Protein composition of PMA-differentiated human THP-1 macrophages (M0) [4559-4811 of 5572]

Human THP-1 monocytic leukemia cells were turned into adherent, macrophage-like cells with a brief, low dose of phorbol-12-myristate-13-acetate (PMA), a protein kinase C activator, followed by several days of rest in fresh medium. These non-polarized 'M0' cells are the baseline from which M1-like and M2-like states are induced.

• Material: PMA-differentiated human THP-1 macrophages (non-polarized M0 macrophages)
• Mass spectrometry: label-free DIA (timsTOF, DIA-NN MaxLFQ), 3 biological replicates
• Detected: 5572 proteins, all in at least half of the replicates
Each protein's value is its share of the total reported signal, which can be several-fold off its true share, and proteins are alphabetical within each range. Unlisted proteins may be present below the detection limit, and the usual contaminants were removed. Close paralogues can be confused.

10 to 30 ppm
• AACS – Acetoacetyl-CoA synthetase [Q86V21]
• ABHD4 – (Lyso)-N-acylphosphatidylethanolamine lipase [Q8TB40]
• ABT1 – Activator of basal transcription 1 [Q9ULW3]
• ACAD11 – Acyl-CoA dehydrogenase family member 11 [Q709F0]
• ADD3 – Gamma-adducin [Q9UEY8]
• ADI1 – Acireductone dioxygenase [Q9BV57]
• AGAP2 – Arf-GAP with GTPase, ANK repeat and PH domain-containing protein 2 [Q99490]
• AGMAT – Guanidino acid hydrolase, mitochondrial [Q9BSE5]
• ANKRD28 – Serine/threonine-protein phosphatase 6 regulatory ankyrin repeat subunit A [O15084]
• ANKZF1 – tRNA endonuclease ANKZF1 [Q9H8Y5]
• ANO10 – Anoctamin-10 [Q9NW15]
• AP4B1 – AP-4 complex subunit beta-1 [Q9Y6B7]
• AP4M1 – AP-4 complex subunit mu-1 [O00189]
• APOBEC3C – DNA dC->dU-editing enzyme APOBEC-3C [Q9NRW3]
• APOL2 – Apolipoprotein L2 [Q9BQE5]
• APP – Amyloid-beta precursor protein [P05067]
• APPL2 – DCC-interacting protein 13-beta [Q8NEU8]
• ARB2A – Cotranscriptional regulator ARB2A [Q8WUF8]
• ARFRP1 – ADP-ribosylation factor-related protein 1 [Q13795]
• ARHGAP15 – Rho GTPase-activating protein 15 [Q53QZ3]
• ARHGAP26 – Rho GTPase-activating protein 26 [Q9UNA1]
• ARHGAP35 – Rho GTPase-activating protein 35 [Q9NRY4]
• ARID3B – AT-rich interactive domain-containing protein 3B [Q8IVW6]
• ARMC6 – Armadillo repeat-containing protein 6 [Q6NXE6]
• ARNT – Aryl hydrocarbon receptor nuclear translocator [P27540]
• ATE1 – Arginyl-tRNA--protein transferase 1 [O95260]
• ATPAF1 – ATP synthase mitochondrial F1 complex assembly factor 1 [Q5TC12]
• AZGP1 – Zinc-alpha-2-glycoprotein [P25311]
• B4GALT7 – Beta-1,4-galactosyltransferase 7 [Q9UBV7]
• BCAS3 – BCAS3 microtubule associated cell migration factor [Q9H6U6]
• BCAT1 – Branched-chain-amino-acid aminotransferase, cytosolic [P54687]
• BCL10 – B-cell lymphoma/leukemia 10 [O95999]
• BCL2L1 – Bcl-2-like protein 1 [Q07817]
• BNIP3L – BCL2/adenovirus E1B 19 kDa protein-interacting protein 3-like [O60238]
• BRD1 – Bromodomain-containing protein 1 [O95696]
• BUD13 – BUD13 homolog [Q9BRD0]
• C12orf57 – Protein C10 [Q99622]
• C9orf78 – Splicing factor C9orf78 [Q9NZ63]
• CBX8 – Chromobox protein homolog 8 [Q9HC52]
• CD68 – Macrosialin [P34810]
• CDAN1 – Codanin-1 [Q8IWY9]
• CES2 – Cocaine esterase [O00748]
• CFI – Complement factor I [P05156]
• CGAS – Cyclic GMP-AMP synthase [Q8N884]
• CHEK2 – Serine/threonine-protein kinase Chk2 [O96017]
• CHMP7 – Charged multivesicular body protein 7 [Q8WUX9]
• CHRAC1 – Chromatin accessibility complex protein 1 [Q9NRG0]
• CLN3 – Battenin [Q13286]
• CNOT4 – CCR4-NOT transcription complex subunit 4 [O95628]
• CNOT7 – CCR4-NOT transcription complex subunit 7 [Q9UIV1]
• COQ6 – Ubiquinone biosynthesis monooxygenase COQ6, mitochondrial [Q9Y2Z9]
• CRACR2A – EF-hand calcium-binding domain-containing protein 4B [Q9BSW2]
• CRIP1 – Cysteine-rich protein 1 [P50238]
• CTU1 – Cytoplasmic tRNA 2-thiolation protein 1 [Q7Z7A3]
• CWC25 – Pre-mRNA-splicing factor CWC25 homolog [Q9NXE8]
• CWC27 – Spliceosome-associated protein CWC27 homolog [Q6UX04]
• DCAF11 – DDB1- and CUL4-associated factor 11 [Q8TEB1]
• DDX55 – ATP-dependent RNA helicase DDX55 [Q8NHQ9]
• DHRS3 – Short-chain dehydrogenase/reductase 3 [O75911]
• DNAJC16 – DnaJ homolog subfamily C member 16 [Q9Y2G8]
• DOK1 – Docking protein 1 [Q99704]
• DPP8 – Dipeptidyl peptidase 8 [Q6V1X1]
• DSP – Desmoplakin [P15924]
• DTNA – Dystrobrevin alpha [Q9Y4J8]
• DTX3L – E3 ubiquitin-protein ligase DTX3L [Q8TDB6]
• DUS2 – tRNA-dihydrouridine(20) synthase [NAD(P)+]-like [Q9NX74]
• EHMT2 – Histone-lysine N-methyltransferase EHMT2 [Q96KQ7]
• EIF4EBP2 – Eukaryotic translation initiation factor 4E-binding protein 2 [Q13542]
• ENPP4 – Bis(5'-adenosyl)-triphosphatase ENPP4 [Q9Y6X5]
• FASTKD1 – FAST kinase domain-containing protein 1, mitochondrial [Q53R41]
• FDX2 – Ferredoxin-2, mitochondrial [Q6P4F2]
• FES – Tyrosine-protein kinase Fes/Fps [P07332]
• FNBP1 – Formin-binding protein 1 [Q96RU3]
• FNBP4 – Formin-binding protein 4 [Q8N3X1]
• FOXJ3 – Forkhead box protein J3 [Q9UPW0]
• FOXO3 – Forkhead box protein O3 [O43524]
• FXR2 – RNA-binding protein FXR2 [P51116]
• GALNT12 – Polypeptide N-acetylgalactosaminyltransferase 12 [Q8IXK2]
• GGA2 – ADP-ribosylation factor-binding protein GGA2 [Q9UJY4]
• GIMAP2 – GTPase IMAP family member 2 [Q9UG22]
• GIPC1 – PDZ domain-containing protein GIPC1 [O14908]
• GMEB1 – Glucocorticoid modulatory element-binding protein 1 [Q9Y692]
• GNE – Bifunctional UDP-N-acetylglucosamine 2-epimerase/N-acetylmannosamine kinase [Q9Y223]
• GPATCH1 – G patch domain-containing protein 1 [Q9BRR8]
• GPR107 – Protein GPR107 [Q5VW38]
• HAUS8 – HAUS augmin-like complex subunit 8 [Q9BT25]
• HEATR5B – HEAT repeat-containing protein 5B [Q9P2D3]
• HIKESHI – Protein Hikeshi [Q53FT3]
• HIP1 – Huntingtin-interacting protein 1 [O00291]
• HK3 – Hexokinase-3 [P52790]
• HMGN3 – High mobility group nucleosome-binding domain-containing protein 3 [Q15651]
• HSD3B7 – 3 beta-hydroxysteroid dehydrogenase type 7 [Q9H2F3]
• HUS1 – Checkpoint protein HUS1 [O60921]
• HYCC1 – Hyccin [Q9BYI3]
• IRF2BPL – Probable E3 ubiquitin-protein ligase IRF2BPL [Q9H1B7]
• ITPRID2 – Protein ITPRID2 [P28290]
• JUP – Junction plakoglobin [P14923]
• KAT8 – Histone acetyltransferase KAT8 [Q9H7Z6]
• KDM2B – Lysine-specific demethylase 2B [Q8NHM5]
• KDM5C – Lysine-specific demethylase 5C [P41229]
• KIN – DNA/RNA-binding protein KIN17 [O60870]
• KLF13 – Krueppel-like factor 13 [Q9Y2Y9]
• LANCL3 – LanC-like protein 3 [Q6ZV70]
• LCLAT1 – Lysocardiolipin acyltransferase 1 [Q6UWP7]
• LENG8 – Leukocyte receptor cluster member 8 [Q96PV6]
• LGMN – Legumain [Q99538]
• LIAT1 – Protein LIAT1 [Q6ZQX7]
• LIMD1 – LIM domain-containing protein 1 [Q9UGP4]
• LIMD2 – LIM domain-containing protein 2 [Q9BT23]
• LIN28B – Protein lin-28 homolog B [Q6ZN17]
• LPCAT4 – Lysophospholipid acyltransferase LPCAT4 [Q643R3]
• MAP2K4 – Dual specificity mitogen-activated protein kinase kinase 4 [P45985]
• MAPKAPK2 – MAP kinase-activated protein kinase 2 [P49137]
• MBD4 – Methyl-CpG-binding domain protein 4 [O95243]
• MBLAC2 – Acyl-coenzyme A thioesterase MBLAC2 [Q68D91]
• MED4 – Mediator of RNA polymerase II transcription subunit 4 [Q9NPJ6]
• MEN1 – Menin [O00255]
• MGA – MAX gene-associated protein [Q8IWI9]
• MGMT – Methylated-DNA--protein-cysteine methyltransferase [P16455]
• MICU2 – Calcium uptake protein 2, mitochondrial [Q8IYU8]
• MIER1 – Mesoderm induction early response protein 1 [Q8N108]
• MIF4GD – MIF4G domain-containing protein [A9UHW6]
• MLF2 – Myeloid leukemia factor 2 [Q15773]
• MLKL – Mixed lineage kinase domain-like protein [Q8NB16]
• MLLT1 – Protein ENL [Q03111]
• MLST8 – Target of rapamycin complex subunit LST8 [Q9BVC4]
• MON1B – Vacuolar fusion protein MON1 homolog B [Q7L1V2]
• MR1 – Major histocompatibility complex class I-related protein 1 [Q95460]
• MRAS – Ras-related protein M-Ras [O14807]
• MRPL33 – Large ribosomal subunit protein bL33m [O75394]
• MRPS21 – Small ribosomal subunit protein bS21m [P82921]
• MSH6 – DNA mismatch repair protein Msh6 [P52701]
• MSI2 – RNA-binding protein Musashi homolog 2 [Q96DH6]
• MTG1 – Mitochondrial ribosome-associated GTPase 1 [Q9BT17]
• MTMR14 – Phosphatidylinositol-3,5-bisphosphate 3-phosphatase MTMR14 [Q8NCE2]
• MTPAP – Poly(A) RNA polymerase, mitochondrial [Q9NVV4]
• MTRF1L – Peptide chain release factor 1-like, mitochondrial [Q9UGC7]
• MVK – Mevalonate kinase [Q03426]
• MX2 – Interferon-induced GTP-binding protein Mx2 [P20592]
• NCAPG – Condensin complex subunit 3 [Q9BPX3]
• NCKIPSD – NCK-interacting protein with SH3 domain [Q9NZQ3]
• NF2 – Merlin [P35240]
• NFAM1 – NFAT activation molecule 1 [Q8NET5]
• NFKB2 – Nuclear factor NF-kappa-B p100 subunit [Q00653]
• NFKBIE – NF-kappa-B inhibitor epsilon [O00221]
• NOC3L – Nucleolar complex protein 3 homolog [Q8WTT2]
• NOTCH2 – Neurogenic locus notch homolog protein 2 [Q04721]
• NRF1 – Nuclear respiratory factor 1 [Q16656]
• NRP1 – Neuropilin-1 [O14786]
• NSRP1 – Nuclear speckle splicing regulatory protein 1 [Q9H0G5]
• NXN – Nucleoredoxin [Q6DKJ4]
• ORC5 – Origin recognition complex subunit 5 [O43913]
• OSBPL9 – Oxysterol-binding protein-related protein 9 [Q96SU4]
• PALS2 – Protein PALS2 [Q9NZW5]
• PANK2 – Pantothenate kinase 2, mitochondrial [Q9BZ23]
• PANK4 – 4'-phosphopantetheine phosphatase [Q9NVE7]
• PARP12 – Protein mono-ADP-ribosyltransferase PARP12 [Q9H0J9]
• PDF – Peptide deformylase, mitochondrial [Q9HBH1]
• PDP1 – [Pyruvate dehydrogenase [acetyl-transferring]]-phosphatase 1, mitochondrial [Q9P0J1]
• PIGG – GPI ethanolamine phosphate transferase 2, catalytic subunit [Q5H8A4]
• PIK3AP1 – Phosphoinositide 3-kinase adapter protein 1 [Q6ZUJ8]
• PIP5K1C – Phosphatidylinositol 4-phosphate 5-kinase type-1 gamma [O60331]
• PLA2G4A – Cytosolic phospholipase A2 [P47712]
• POLR3E – DNA-directed RNA polymerase III subunit RPC5 [Q9NVU0]
• PPFIA1 – Liprin-alpha-1 [Q13136]
• PPFIBP1 – Liprin-beta-1 [Q86W92]
• PPIL2 – RING-type E3 ubiquitin-protein ligase PPIL2 [Q13356]
• PPP3CC – Serine/threonine-protein phosphatase 2B catalytic subunit gamma isoform [P48454]
• PPP4R1 – Serine/threonine-protein phosphatase 4 regulatory subunit 1 [Q8TF05]
• PPP4R2 – Serine/threonine-protein phosphatase 4 regulatory subunit 2 [Q9NY27]
• PPP6R2 – Serine/threonine-protein phosphatase 6 regulatory subunit 2 [O75170]
• PRUNE1 – Exopolyphosphatase PRUNE1 [Q86TP1]
• PTGR3 – Prostaglandin reductase 3 [Q8N4Q0]
• PXN – Paxillin [P49023]
• RAB12 – Ras-related protein Rab-12 [Q6IQ22]
• RABEP1 – Rab GTPase-binding effector protein 1 [Q15276]
• RAF1 – RAF proto-oncogene serine/threonine-protein kinase [P04049]
• RALGAPA2 – Ral GTPase-activating protein subunit alpha-2 [Q2PPJ7]
• RBCK1 – RanBP-type and C3HC4-type zinc finger-containing protein 1 [Q9BYM8]
• RCOR3 – REST corepressor 3 [Q9P2K3]
• REXO4 – RNA exonuclease 4 [Q9GZR2]
• RFC5 – Replication factor C subunit 5 [P40937]
• RFTN1 – Raftlin [Q14699]
• RIMOC1 – RAB7A-interacting MON1-CCZ1 complex subunit 1 [A6NDU8]
• RIPK1 – Receptor-interacting serine/threonine-protein kinase 1 [Q13546]
• RIPOR1 – Rho family-interacting cell polarization regulator 1 [Q6ZS17]
• RNASEH2B – Ribonuclease H2 subunit B [Q5TBB1]
• RPAP1 – RNA polymerase II-associated protein 1 [Q9BWH6]
• RSBN1 – Lysine-specific demethylase 9 [Q5VWQ0]
• RSL24D1 – Probable ribosome biogenesis protein RLP24 [Q9UHA3]
• RSPRY1 – RING finger and SPRY domain-containing protein 1 [Q96DX4]
• RSRC1 – Serine/Arginine-related protein 53 [Q96IZ7]
• RTN2 – Reticulon-2 [O75298]
• RWDD4 – RWD domain-containing protein 4 [Q6NW29]
• SAP130 – Histone deacetylase complex subunit SAP130 [Q9H0E3]
• SATB2 – DNA-binding protein SATB2 [Q9UPW6]
• SCAF1 – Splicing factor, arginine/serine-rich 19 [Q9H7N4]
• SDC2 – Syndecan-2 [P34741]
• SELENON – Selenoprotein N [Q9NZV5]
• SELENOO – Protein adenylyltransferase SelO, mitochondrial [Q9BVL4]
• SEPTIN3 – Neuronal-specific septin-3 [Q9UH03]
• SEPTIN5 – Septin-5 [Q99719]
• SETD1A – Histone-lysine N-methyltransferase SETD1A [O15047]
• SETDB1 – Histone-lysine N-methyltransferase SETDB1 [Q15047]
• SFSWAP – Splicing factor, suppressor of white-apricot homolog [Q12872]
• SFT2D3 – Vesicle transport protein SFT2C [Q587I9]
• SLC27A2 – Long-chain fatty acid transport protein 2 [O14975]
• SLC30A9 – Proton-coupled zinc antiporter SLC30A9, mitochondrial [Q6PML9]
• SLC38A1 – Sodium-coupled neutral amino acid symporter 1 [Q9H2H9]
• SLC43A2 – Large neutral amino acids transporter small subunit 4 [Q8N370]
• SMPD2 – Sphingomyelin phosphodiesterase 2 [O60906]
• SNTB2 – Beta-2-syntrophin [Q13425]
• SPEN – Msx2-interacting protein [Q96T58]
• SRCAP – Helicase SRCAP [Q6ZRS2]
• SSNA1 – Microtubule nucleation factor SSNA1 [O43805]
• STING1 – Stimulator of interferon genes protein [Q86WV6]
• TADA1 – Transcriptional adapter 1 [Q96BN2]
• TAF2 – Transcription initiation factor TFIID subunit 2 [Q6P1X5]
• TAF5 – Transcription initiation factor TFIID subunit 5 [Q15542]
• TANK – TRAF family member-associated NF-kappa-B activator [Q92844]
• TAX1BP3 – Tax1-binding protein 3 [O14907]
• TDG – G/T mismatch-specific thymine DNA glycosylase [Q13569]
• TDP2 – Tyrosyl-DNA phosphodiesterase 2 [O95551]
• TMCO4 – Transmembrane and coiled-coil domain-containing protein 4 [Q5TGY1]
• TMEM131 – Transmembrane protein 131 [Q92545]
• TMEM41A – Transmembrane protein 41A [Q96HV5]
• TOR1B – Torsin-1B [O14657]
• TRAF2 – TNF receptor-associated factor 2 [Q12933]
• TREX1 – Three-prime repair exonuclease 1 [Q9NSU2]
• TRIM26 – Tripartite motif-containing protein 26 [Q12899]
• TRIM65 – E3 ubiquitin-protein ligase TRIM65 [Q6PJ69]
• TRIM72 – Tripartite motif-containing protein 72 [Q6ZMU5]
• TTC7A – Tetratricopeptide repeat protein 7A [Q9ULT0]
• TXNDC15 – Thioredoxin domain-containing protein 15 [Q96J42]
• UAP1 – UDP-N-acetylhexosamine pyrophosphorylase [Q16222]
• UBAP1 – Ubiquitin-associated protein 1 [Q9NZ09]
• UBR7 – Putative E3 ubiquitin-protein ligase UBR7 [Q8N806]
• URB1 – Nucleolar pre-ribosomal-associated protein 1 [O60287]
• URI1 – Unconventional prefoldin RPB5 interactor 1 [O94763]
• USP36 – Ubiquitin carboxyl-terminal hydrolase 36 [Q9P275]
• VHL – von Hippel-Lindau disease tumor suppressor [P40337]
• VPS37A – Vacuolar protein sorting-associated protein 37A [Q8NEZ2]
• WAPL – Wings apart-like protein homolog [Q7Z5K2]
• WDR4 – tRNA (guanine-N(7)-)-methyltransferase non-catalytic subunit WDR4 [P57081]
• WDR89 – WD repeat-containing protein 89 [Q96FK6]
• XPO6 – Exportin-6 [Q96QU8]
• XRN1 – 5'-3' exoribonuclease 1 [Q8IZH2]
• ZDHHC20 – Palmitoyltransferase ZDHHC20 [Q5W0Z9]
• ZDHHC3 – Palmitoyltransferase ZDHHC3 [Q9NYG2]
• ZFTRAF1 – Zinc finger TRAF-type-containing protein 1 [P0DTL6]
• ZFY/ZFX – Zinc finger Y-chromosomal protein [P08048]
• ZMYND8 – MYND-type zinc finger-containing chromatin reader ZMYND8 [Q9ULU4]
• ZNHIT2 – Zinc finger HIT domain-containing protein 2 [Q9UHR6]